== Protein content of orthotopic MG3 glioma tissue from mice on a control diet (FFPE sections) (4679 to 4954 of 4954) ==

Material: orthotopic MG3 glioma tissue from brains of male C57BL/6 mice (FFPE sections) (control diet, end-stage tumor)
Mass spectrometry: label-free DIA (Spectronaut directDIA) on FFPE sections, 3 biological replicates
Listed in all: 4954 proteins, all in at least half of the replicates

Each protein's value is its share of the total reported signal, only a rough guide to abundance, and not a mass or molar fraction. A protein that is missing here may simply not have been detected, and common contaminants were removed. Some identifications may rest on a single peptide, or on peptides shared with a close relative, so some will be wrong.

4679. Fdft1, Squalene synthase — 7.1 ppm, seen in 2 of 3
4680. P4ha2, Prolyl 4-hydroxylase subunit alpha-2 — 7.1 ppm, seen in 2 of 3
4681. Katnb1, Katanin p80 WD40 repeat-containing subunit B1 — 7 ppm
4682. Rnf20, E3 ubiquitin-protein ligase BRE1A — 7 ppm
4683. Ndufb3, NADH dehydrogenase [ubiquinone] 1 beta subcomplex subunit 3 — 7 ppm, seen in 2 of 3
4684. Cog5, Conserved oligomeric Golgi complex subunit 5 — 7 ppm, seen in 2 of 3
4685. Unc13a, Protein unc-13 homolog A — 7 ppm, seen in 2 of 3
4686. Zdhhc5, Palmitoyltransferase ZDHHC5 — 7 ppm, seen in 2 of 3
4687. Rint1, RAD50-interacting protein 1 — 6.9 ppm, seen in 2 of 3
4688. Cdc42bpb, Serine/threonine-protein kinase MRCK beta — 6.9 ppm, seen in 2 of 3
4689. Cdh11, Cadherin-11 — 6.9 ppm
4690. Commd2, COMM domain-containing protein 2 — 6.9 ppm, seen in 2 of 3
4691. Bcs1l, Mitochondrial chaperone BCS1 — 6.9 ppm, seen in 2 of 3
4692. Adi1, Acireductone dioxygenase — 6.8 ppm, seen in 2 of 3
4693. Casp1, Caspase-1 — 6.8 ppm, seen in 2 of 3
4694. Pter, N-acetyltaurine hydrolase — 6.8 ppm
4695. Eif2ak2, Interferon-induced, double-stranded RNA-activated protein kinase — 6.8 ppm, seen in 2 of 3
4696. Mon1b, Vacuolar fusion protein MON1 homolog B — 6.8 ppm, seen in 2 of 3
4697. Retreg3, Reticulophagy regulator 3 — 6.7 ppm
4698. Pde4a, 3',5'-cyclic-AMP phosphodiesterase 4A — 6.7 ppm, seen in 2 of 3
4699. Pcid2, PCI domain-containing protein 2 — 6.7 ppm
4700. Ppp1r1a, Protein phosphatase 1 regulatory subunit 1A — 6.7 ppm, seen in 2 of 3
4701. Mup20, Major urinary protein 20 — 6.6 ppm, seen in 2 of 3
4702. Apba2, Amyloid-beta A4 precursor protein-binding family A member 2 — 6.6 ppm, seen in 2 of 3
4703. Fbxo4, F-box only protein 4 — 6.5 ppm, seen in 2 of 3
4704. Ankh, Mineralization regulator ANKH — 6.5 ppm, seen in 2 of 3
4705. Smarcad1, SWI/SNF-related matrix-associated actin-dependent regulator of chromatin subfamily A containing DEAD/H box 1 — 6.5 ppm
4706. Nat14, Probable N-acetyltransferase 14 — 6.5 ppm, seen in 2 of 3
4707. Inf2, Inverted formin-2 — 6.5 ppm
4708. Elovl1, Very long chain fatty acid elongase 1 — 6.5 ppm, seen in 2 of 3
4709. Aspscr1, Tether containing UBX domain for GLUT4 — 6.5 ppm, seen in 2 of 3
4710. Mvb12b, Multivesicular body subunit 12B — 6.5 ppm, seen in 2 of 3
4711. Sirt3, NAD-dependent protein deacetylase sirtuin-3 — 6.4 ppm, seen in 2 of 3
4712. Ints1, Integrator complex subunit 1 — 6.4 ppm
4713. Mnt, Max-binding protein MNT — 6.4 ppm
4714. Pusl1, tRNA pseudouridine synthase-like 1 — 6.4 ppm, seen in 2 of 3
4715. Uba6, Ubiquitin-like modifier-activating enzyme 6 — 6.4 ppm, seen in 2 of 3
4716. Hspa1b, Heat shock 70 kDa protein 1B — 6.4 ppm, seen in 2 of 3
4717. Sema4d, Semaphorin-4D — 6.3 ppm, seen in 2 of 3
4718. Tmem176b, Transmembrane protein 176B — 6.3 ppm
4719. Pum2, Pumilio homolog 2 — 6.3 ppm, seen in 2 of 3
4720. Pank4, 4'-phosphopantetheine phosphatase — 6.3 ppm, seen in 2 of 3
4721. Ctu2, Cytoplasmic tRNA 2-thiolation protein 2 — 6.3 ppm
4722. Dkk3, Dickkopf-related protein 3 — 6.3 ppm, seen in 2 of 3
4723. Tmem115, Transmembrane protein 115 — 6.3 ppm, seen in 2 of 3
4724. Hnmt, Histamine N-methyltransferase — 6.2 ppm, seen in 2 of 3
4725. Cmip, C-Maf-inducing protein — 6.2 ppm, seen in 2 of 3
4726. Angel2, Protein angel homolog 2 — 6.1 ppm
4727. Cnn2, Calponin-2 — 6.1 ppm, seen in 2 of 3
4728. G6pc3, Glucose-6-phosphatase 3 — 6.1 ppm
4729. Tmem132a, Transmembrane protein 132A — 6.1 ppm, seen in 2 of 3
4730. Rnf5, E3 ubiquitin-protein ligase RNF5 — 6.1 ppm
4731. Pik3cb, Phosphatidylinositol 4,5-bisphosphate 3-kinase catalytic subunit beta isoform — 6.1 ppm
4732. Coq6, Ubiquinone biosynthesis monooxygenase COQ6, mitochondrial — 6.1 ppm, seen in 2 of 3
4733. Cnot7, CCR4-NOT transcription complex subunit 7 — 6.1 ppm, seen in 2 of 3
4734. Fam171a2, Protein FAM171A2 — 6 ppm, seen in 2 of 3
4735. Sema4a, Semaphorin-4A — 6 ppm, seen in 2 of 3
4736. Amer2, APC membrane recruitment protein 2 — 6 ppm, seen in 2 of 3
4737. Entpd1, Ectonucleoside triphosphate diphosphohydrolase 1 — 6 ppm, seen in 2 of 3
4738. Ccdc85c, Coiled-coil domain-containing protein 85C — 6 ppm, seen in 2 of 3
4739. Rab11fip5, Rab11 family-interacting protein 5 — 6 ppm, seen in 2 of 3
4740. Nlgn4l, Neuroligin 4-like — 6 ppm, seen in 2 of 3
4741. Sigmar1, Sigma non-opioid intracellular receptor 1 — 6 ppm, seen in 2 of 3
4742. Slc26a2, Sulfate transporter — 5.9 ppm
4743. Yars2, Tyrosine--tRNA ligase, mitochondrial — 5.9 ppm, seen in 2 of 3
4744. Palmd, Palmdelphin — 5.9 ppm, seen in 2 of 3
4745. Wdr41, WD repeat-containing protein 41 — 5.8 ppm
4746. Rftn1, Raftlin — 5.8 ppm, seen in 2 of 3
4747. Cd109, CD109 antigen — 5.8 ppm
4748. Itfg1, T-cell immunomodulatory protein — 5.8 ppm, seen in 2 of 3
4749. Nup43, Nucleoporin Nup43 — 5.8 ppm, seen in 2 of 3
4750. Q9CYS6, Uncharacterized protein C2orf72 homolog — 5.8 ppm, seen in 2 of 3
4751. Kctd7, BTB/POZ domain-containing protein KCTD7 — 5.8 ppm, seen in 2 of 3
4752. Astn2, Astrotactin-2 — 5.8 ppm, seen in 2 of 3
4753. Pdzd8, PDZ domain-containing protein 8 — 5.7 ppm
4754. Pitpnc1, Cytoplasmic phosphatidylinositol transfer protein 1 — 5.7 ppm, seen in 2 of 3
4755. Cacna2d2, Voltage-dependent calcium channel subunit alpha-2/delta-2 — 5.7 ppm, seen in 2 of 3
4756. Entpd2, Ectonucleoside triphosphate diphosphohydrolase 2 — 5.7 ppm, seen in 2 of 3
4757. Pik3ap1, Phosphoinositide 3-kinase adapter protein 1 — 5.6 ppm, seen in 2 of 3
4758. Abraxas2, BRISC complex subunit Abraxas 2 — 5.6 ppm, seen in 2 of 3
4759. Ddx20, Probable ATP-dependent RNA helicase DDX20 — 5.6 ppm
4760. Fbxo6, F-box only protein 6 — 5.6 ppm, seen in 2 of 3
4761. Snph, Syntaphilin — 5.6 ppm, seen in 2 of 3
4762. Plxnd1, Plexin-D1 — 5.6 ppm, seen in 2 of 3
4763. Vps26c, Vacuolar protein sorting-associated protein 26C — 5.6 ppm, seen in 2 of 3
4764. Tspyl4, Testis-specific Y-encoded-like protein 4 — 5.6 ppm, seen in 2 of 3
4765. Tsc2, Tuberin — 5.6 ppm, seen in 2 of 3
4766. Rmnd1, Required for meiotic nuclear division protein 1 homolog — 5.5 ppm, seen in 2 of 3
4767. Uba52, Ubiquitin-ribosomal protein eL40 fusion protein — 5.5 ppm, seen in 2 of 3
4768. Aspdh, Aspartate dehydrogenase domain-containing protein — 5.5 ppm, seen in 2 of 3
4769. Svop, Synaptic vesicle 2-related protein — 5.5 ppm, seen in 2 of 3
4770. Fosb, Protein FosB — 5.5 ppm, seen in 2 of 3
4771. Pvalb, Parvalbumin alpha — 5.5 ppm, seen in 2 of 3
4772. Tox4, TOX high mobility group box family member 4 — 5.4 ppm, seen in 2 of 3
4773. Dglucy, D-glutamate cyclase, mitochondrial — 5.4 ppm, seen in 2 of 3
4774. Dvl2/Dvl3, Segment polarity protein dishevelled homolog DVL-2 — 5.4 ppm, seen in 2 of 3
4775. Sall2, Sal-like protein 2 — 5.4 ppm
4776. Habp4, Intracellular hyaluronan-binding protein 4 — 5.4 ppm, seen in 2 of 3
4777. Alg13, UDP-N-acetylglucosamine transferase subunit ALG13 — 5.4 ppm
4778. Lyst, Lysosomal-trafficking regulator — 5.4 ppm, seen in 2 of 3
4779. Cwf19l1, CWF19-like protein 1 — 5.4 ppm
4780. Sash1, SAM and SH3 domain-containing protein 1 — 5.4 ppm, seen in 2 of 3
4781. Mbl2, Mannose-binding protein C — 5.4 ppm, seen in 2 of 3
4782. Atp5mj, ATP synthase F(0) complex subunit j, mitochondrial — 5.4 ppm, seen in 2 of 3
4783. Tiam2, Rho guanine nucleotide exchange factor TIAM2 — 5.3 ppm, seen in 2 of 3
4784. Kpna4, Importin subunit alpha-3 — 5.3 ppm, seen in 2 of 3
4785. Epcam, Epithelial cell adhesion molecule — 5.3 ppm, seen in 2 of 3
4786. Sv2c, Synaptic vesicle glycoprotein 2C — 5.3 ppm, seen in 2 of 3
4787. Rab22a, Ras-related protein Rab-22A — 5.3 ppm, seen in 2 of 3
4788. Mtmr7, Phosphatidylinositol-3-phosphate phosphatase MTMR7 — 5.3 ppm
4789. Mt3, Metallothionein-3 — 5.3 ppm, seen in 2 of 3
4790. Acap2, Arf-GAP with coiled-coil, ANK repeat and PH domain-containing protein 2 — 5.2 ppm, seen in 2 of 3
4791. Spart, Spartin — 5.2 ppm, seen in 2 of 3
4792. Aars2, Alanine--tRNA ligase, mitochondrial — 5.2 ppm, seen in 2 of 3
4793. Cnnm2, Metal transporter CNNM2 — 5.2 ppm, seen in 2 of 3
4794. Lin9, Protein lin-9 homolog — 5.1 ppm, seen in 2 of 3
4795. Mars2, Methionine--tRNA ligase, mitochondrial — 5.1 ppm, seen in 2 of 3
4796. F2, Prothrombin — 5.1 ppm, seen in 2 of 3
4797. Mmaa, Methylmalonic aciduria type A homolog, mitochondrial — 5 ppm, seen in 2 of 3
4798. Mup18/Mup6/Mup11, Major urinary protein 18 — 5 ppm, seen in 2 of 3
4799. Arhgap35, Rho GTPase-activating protein 35 — 5 ppm
4800. Afmid, Kynurenine formamidase — 4.9 ppm, seen in 2 of 3
4801. Ttyh3, Protein tweety homolog 3 — 4.9 ppm, seen in 2 of 3
4802. Sestd1, SEC14 domain and spectrin repeat-containing protein 1 — 4.9 ppm
4803. Camkk1, Calcium/calmodulin-dependent protein kinase kinase 1 — 4.9 ppm
4804. Nhsl1, NHS-like protein 1 — 4.9 ppm, seen in 2 of 3
4805. Ankmy2, Ankyrin repeat and MYND domain-containing protein 2 — 4.9 ppm, seen in 2 of 3
4806. Calcoco1, Calcium-binding and coiled-coil domain-containing protein 1 — 4.8 ppm, seen in 2 of 3
4807. Rab11fip2, Rab11 family-interacting protein 2 — 4.8 ppm, seen in 2 of 3
4808. Nlrx1, NLR family member X1 — 4.8 ppm, seen in 2 of 3
4809. Ablim3, Actin-binding LIM protein 3 — 4.8 ppm, seen in 2 of 3
4810. Zcchc8, Zinc finger CCHC domain-containing protein 8 — 4.7 ppm, seen in 2 of 3
4811. Snx24, Sorting nexin-24 — 4.7 ppm, seen in 2 of 3
4812. Pla2g6, 85/88 kDa calcium-independent phospholipase A2 — 4.6 ppm, seen in 2 of 3
4813. Uaca, Uveal autoantigen with coiled-coil domains and ankyrin repeats — 4.6 ppm, seen in 2 of 3
4814. Magi2, Membrane-associated guanylate kinase, WW and PDZ domain-containing protein 2 — 4.6 ppm
4815. Pip5k1a, Phosphatidylinositol 4-phosphate 5-kinase type-1 alpha — 4.6 ppm, seen in 2 of 3
4816. Clca3a1, Calcium-activated chloride channel regulator 3A-1 — 4.5 ppm, seen in 2 of 3
4817. Gjb1, Gap junction beta-1 protein — 4.5 ppm, seen in 2 of 3
4818. Plcl1, Inactive phospholipase C-like protein 1 — 4.5 ppm, seen in 2 of 3
4819. Ada, Adenosine deaminase — 4.5 ppm, seen in 2 of 3
4820. Cdk9, Cyclin-dependent kinase 9 — 4.5 ppm
4821. Snx32, Sorting nexin-32 — 4.5 ppm
4822. Hsd3b5, NADPH-dependent 3-keto-steroid reductase Hsd3b5 — 4.5 ppm
4823. Trmt6, tRNA (adenine(58)-N(1))-methyltransferase non-catalytic subunit TRM6 — 4.4 ppm, seen in 2 of 3
4824. Parp10, Protein mono-ADP-ribosyltransferase PARP10 — 4.4 ppm, seen in 2 of 3
4825. Myl4, Myosin light chain 4 — 4.4 ppm
4826. Plxna2, Plexin-A2 — 4.4 ppm, seen in 2 of 3
4827. Wdr6, tRNA (34-2'-O)-methyltransferase regulator WDR6 — 4.4 ppm, seen in 2 of 3
4828. Sp3, Transcription factor Sp3 — 4.4 ppm, seen in 2 of 3
4829. Vps41, Vacuolar protein sorting-associated protein 41 homolog — 4.4 ppm, seen in 2 of 3
4830. Virma, Protein virilizer homolog — 4.3 ppm, seen in 2 of 3
4831. Ano10, Anoctamin-10 — 4.3 ppm, seen in 2 of 3
4832. Rab2b, Ras-related protein Rab-2B — 4.3 ppm, seen in 2 of 3
4833. Ubash3b, Ubiquitin-associated and SH3 domain-containing protein B — 4.3 ppm, seen in 2 of 3
4834. Mycbp2, E3 ubiquitin-protein ligase MYCBP2 — 4.3 ppm, seen in 2 of 3
4835. Ankle2, Ankyrin repeat and LEM domain-containing protein 2 — 4.3 ppm, seen in 2 of 3
4836. Hapln3, Hyaluronan and proteoglycan link protein 3 — 4.2 ppm, seen in 2 of 3
4837. Ppp1r12b, Protein phosphatase 1 regulatory subunit 12B — 4.1 ppm, seen in 2 of 3
4838. Gins2, DNA replication complex GINS protein PSF2 — 4.1 ppm, seen in 2 of 3
4839. Cux1, Homeobox protein cut-like 1 — 4.1 ppm
4840. Med11, Mediator of RNA polymerase II transcription subunit 11 — 4.1 ppm
4841. Dcp1a, mRNA-decapping enzyme 1A — 4.1 ppm
4842. Rps6kb1, Ribosomal protein S6 kinase beta-1 — 4.1 ppm, seen in 2 of 3
4843. Cbarp, Voltage-dependent calcium channel beta subunit-associated regulatory protein — 4.1 ppm, seen in 2 of 3
4844. Mt1, Metallothionein-1 — 4 ppm, seen in 2 of 3
4845. Alg3, Dol-P-Man:Man(5)GlcNAc(2)-PP-Dol alpha-1,3-mannosyltransferase — 4 ppm, seen in 2 of 3
4846. Trmu, Mitochondrial tRNA-specific 2-thiouridylase 1 — 4 ppm
4847. Heatr5b, HEAT repeat-containing protein 5B — 4 ppm, seen in 2 of 3
4848. Commd8, COMM domain-containing protein 8 — 3.9 ppm, seen in 2 of 3
4849. Myo5b, Unconventional myosin-Vb — 3.9 ppm, seen in 2 of 3
4850. Mdk, Midkine — 3.9 ppm, seen in 2 of 3
4851. Col5a2, Collagen alpha-2(V) chain — 3.9 ppm, seen in 2 of 3
4852. Fstl4, Follistatin-related protein 4 — 3.8 ppm, seen in 2 of 3
4853. Fam219a, Protein FAM219A — 3.8 ppm, seen in 2 of 3
4854. Cyp7b1, Cytochrome P450 7B1 — 3.8 ppm, seen in 2 of 3
4855. Inpp5d, Phosphatidylinositol 3,4,5-trisphosphate 5-phosphatase 1 — 3.8 ppm, seen in 2 of 3
4856. Fabp2, Fatty acid-binding protein, intestinal — 3.8 ppm, seen in 2 of 3
4857. Atp5mc2/Atp5mc3/Atp5mc1, ATP synthase F(0) complex subunit C2, mitochondrial — 3.8 ppm, seen in 2 of 3
4858. Bet1, BET1 homolog — 3.7 ppm, seen in 2 of 3
4859. Cutc, Copper homeostasis protein cutC homolog — 3.7 ppm, seen in 2 of 3
4860. Mtm1, Myotubularin — 3.7 ppm, seen in 2 of 3
4861. Tbxas1, Thromboxane-A synthase — 3.7 ppm, seen in 2 of 3
4862. Slc23a2, Solute carrier family 23 member 2 — 3.7 ppm, seen in 2 of 3
4863. Pacs2, Phosphofurin acidic cluster sorting protein 2 — 3.7 ppm, seen in 2 of 3
4864. Zc3h14, Zinc finger CCCH domain-containing protein 14 — 3.7 ppm, seen in 2 of 3
4865. Sorl1, Sortilin-related receptor — 3.6 ppm, seen in 2 of 3
4866. Itprid2, Protein ITPRID2 — 3.6 ppm, seen in 2 of 3
4867. Adgre5, Adhesion G protein-coupled receptor E5 — 3.6 ppm, seen in 2 of 3
4868. Sdk2, Protein sidekick-2 — 3.6 ppm
4869. Custos, Protein CUSTOS — 3.6 ppm, seen in 2 of 3
4870. Phax, Phosphorylated adapter RNA export protein — 3.5 ppm, seen in 2 of 3
4871. Adgrb2, Adhesion G protein-coupled receptor B2 — 3.5 ppm, seen in 2 of 3
4872. Znf598, E3 ubiquitin-protein ligase ZNF598 — 3.5 ppm, seen in 2 of 3
4873. Arfrp1, ADP-ribosylation factor-related protein 1 — 3.5 ppm, seen in 2 of 3
4874. Tnpo3, Transportin-3 — 3.5 ppm, seen in 2 of 3
4875. Lama5, Laminin subunit alpha-5 — 3.5 ppm
4876. Cldnd1, Claudin domain-containing protein 1 — 3.5 ppm, seen in 2 of 3
4877. Lrrc75a, Leucine-rich repeat-containing protein 75A — 3.5 ppm, seen in 2 of 3
4878. Igfbp3, Insulin-like growth factor-binding protein 3 — 3.5 ppm, seen in 2 of 3
4879. Slitrk2, SLIT and NTRK-like protein 2 — 3.5 ppm
4880. Nup133, Nuclear pore complex protein Nup133 — 3.5 ppm, seen in 2 of 3
4881. Brat1, Integrator complex assembly factor BRAT1 — 3.5 ppm
4882. Poglut2, Protein O-glucosyltransferase 2 — 3.4 ppm, seen in 2 of 3
4883. Nfkb1, Nuclear factor NF-kappa-B p105 subunit — 3.3 ppm, seen in 2 of 3
4884. Slc38a10, Solute carrier family 38 member 10 — 3.3 ppm, seen in 2 of 3
4885. Kcmf1, E3 ubiquitin-protein ligase KCMF1 — 3.3 ppm, seen in 2 of 3
4886. Dnajb5, DnaJ homolog subfamily B member 5 — 3.3 ppm, seen in 2 of 3
4887. Itsn2, Intersectin-2 — 3.3 ppm, seen in 2 of 3
4888. Arvcf, Splicing regulator ARVCF — 3.3 ppm, seen in 2 of 3
4889. Adck1, AarF domain-containing protein kinase 1 — 3.3 ppm
4890. Arhgap32, Rho GTPase-activating protein 32 — 3.3 ppm, seen in 2 of 3
4891. Tmem63b, Mechanosensitive cation channel TMEM63B — 3.3 ppm, seen in 2 of 3
4892. Kit, Mast/stem cell growth factor receptor Kit — 3.3 ppm, seen in 2 of 3
4893. Rnf34, E3 ubiquitin-protein ligase RNF34 — 3.2 ppm, seen in 2 of 3
4894. Gm4952, Glycine N-acyltransferase-like protein — 3.2 ppm, seen in 2 of 3
4895. Exoc1, Exocyst complex component 1 — 3.2 ppm, seen in 2 of 3
4896. Agpat4, 1-acyl-sn-glycerol-3-phosphate acyltransferase delta — 3.1 ppm
4897. Lig1, DNA ligase 1 — 3.1 ppm, seen in 2 of 3
4898. Tmem147, BOS complex subunit TMEM147 — 3.1 ppm, seen in 2 of 3
4899. Kcnma1, Calcium-activated potassium channel subunit alpha-1 — 3.1 ppm
4900. Ubr1, E3 ubiquitin-protein ligase UBR1 — 3.1 ppm, seen in 2 of 3
4901. Chst5, Carbohydrate sulfotransferase 5 — 3.1 ppm, seen in 2 of 3
4902. Dmxl1, DmX-like protein 1 — 3.1 ppm, seen in 2 of 3
4903. Fsd1l, FSD1-like protein — 3 ppm, seen in 2 of 3
4904. Zbtb20, Zinc finger and BTB domain-containing protein 20 — 3 ppm, seen in 2 of 3
4905. Vps13a, Intermembrane lipid transfer protein VPS13A — 3 ppm, seen in 2 of 3
4906. Plek, Pleckstrin — 3 ppm, seen in 2 of 3
4907. Fuom, Fucose mutarotase — 3 ppm, seen in 2 of 3
4908. Ate1, Arginyl-tRNA--protein transferase 1 — 2.9 ppm, seen in 2 of 3
4909. Pgm5, Phosphoglucomutase-like protein 5 — 2.9 ppm, seen in 2 of 3
4910. Selenon, Selenoprotein N — 2.9 ppm, seen in 2 of 3
4911. Gan, Gigaxonin — 2.9 ppm, seen in 2 of 3
4912. Rdh13, Retinol dehydrogenase 13 — 2.9 ppm, seen in 2 of 3
4913. Ube2l6, Ubiquitin/ISG15-conjugating enzyme E2 L6 — 2.9 ppm, seen in 2 of 3
4914. Hcn2, Potassium/sodium hyperpolarization-activated cyclic nucleotide-gated channel 2 — 2.9 ppm, seen in 2 of 3
4915. Fhl2, Four and a half LIM domains protein 2 — 2.9 ppm, seen in 2 of 3
4916. Slfn9, Schlafen family member 9 — 2.9 ppm, seen in 2 of 3
4917. Pik3c3, Phosphatidylinositol 3-kinase catalytic subunit type 3 — 2.9 ppm, seen in 2 of 3
4918. Ehd2, EH domain-containing protein 2 — 2.9 ppm, seen in 2 of 3
4919. Nedd4l, E3 ubiquitin-protein ligase NEDD4-like — 2.9 ppm, seen in 2 of 3
4920. Fyn, Tyrosine-protein kinase Fyn — 2.8 ppm, seen in 2 of 3
4921. Tcf4, Transcription factor 4 — 2.8 ppm, seen in 2 of 3
4922. Tor3a, Torsin-3A — 2.7 ppm, seen in 2 of 3
4923. Wdr20, WD repeat-containing protein 20 — 2.7 ppm, seen in 2 of 3
4924. Zmym3, Zinc finger MYM-type protein 3 — 2.6 ppm, seen in 2 of 3
4925. Pih1d1, PIH1 domain-containing protein 1 — 2.6 ppm, seen in 2 of 3
4926. Dhx32, Putative pre-mRNA-splicing factor ATP-dependent RNA helicase DHX32 — 2.6 ppm, seen in 2 of 3
4927. Rnf170, E3 ubiquitin-protein ligase RNF170 — 2.5 ppm, seen in 2 of 3
4928. Spock2, Testican-2 — 2.5 ppm, seen in 2 of 3
4929. Cd40, Tumor necrosis factor receptor superfamily member 5 — 2.5 ppm, seen in 2 of 3
4930. Adgrb3, Adhesion G protein-coupled receptor B3 — 2.5 ppm, seen in 2 of 3
4931. Cgref1, Cell growth regulator with EF hand domain protein 1 — 2.4 ppm, seen in 2 of 3
4932. Ralgapb, Ral GTPase-activating protein subunit beta — 2.4 ppm, seen in 2 of 3
4933. Cog1, Conserved oligomeric Golgi complex subunit 1 — 2.3 ppm, seen in 2 of 3
4934. Mad1l1, Mitotic spindle assembly checkpoint protein MAD1 — 2.3 ppm, seen in 2 of 3
4935. Sugp2, SURP and G-patch domain-containing protein 2 — 2.3 ppm, seen in 2 of 3
4936. Pla2g15, Lysosomal phospholipase A and acyltransferase — 2.3 ppm, seen in 2 of 3
4937. Atf7ip, Activating transcription factor 7-interacting protein 1 — 2.3 ppm, seen in 2 of 3
4938. Q5EBG8, Uncharacterized protein C1orf50 homolog — 2.3 ppm, seen in 2 of 3
4939. Ptgs1, Prostaglandin G/H synthase 1 — 2.2 ppm, seen in 2 of 3
4940. Atp2c1, Calcium-transporting ATPase type 2C member 1 — 2.2 ppm, seen in 2 of 3
4941. Pex19, Peroxisomal biogenesis factor 19 — 2.1 ppm, seen in 2 of 3
4942. Ift56, Intraflagellar transport protein 56 — 2.1 ppm, seen in 2 of 3
4943. Ttc28, Tetratricopeptide repeat protein 28 — 2.1 ppm, seen in 2 of 3
4944. Azgp1, Zinc-alpha-2-glycoprotein — 2 ppm, seen in 2 of 3
4945. Traf3, TNF receptor-associated factor 3 — 2 ppm, seen in 2 of 3
4946. Ankrd49, Ankyrin repeat domain-containing protein 49 — 1.9 ppm, seen in 2 of 3
4947. C8a, Complement component C8 alpha chain — 1.8 ppm, seen in 2 of 3
4948. Cr1l, Complement component receptor 1-like protein — 1.7 ppm, seen in 2 of 3
4949. Zcrb1, Zinc finger CCHC-type and RNA-binding motif-containing protein 1 — 1.7 ppm, seen in 2 of 3
4950. Ceacam1, Cell adhesion molecule CEACAM1 — 1.6 ppm, seen in 2 of 3
4951. Apaf1, Apoptotic protease-activating factor 1 — 1.6 ppm, seen in 2 of 3
4952. Itpk1, Inositol-tetrakisphosphate 1-kinase — 1.4 ppm, seen in 2 of 3
4953. Pars2, Probable proline--tRNA ligase, mitochondrial — 1.4 ppm, seen in 2 of 3
4954. Clec2l, C-type lectin domain family 2 member L — 1.2 ppm, seen in 2 of 3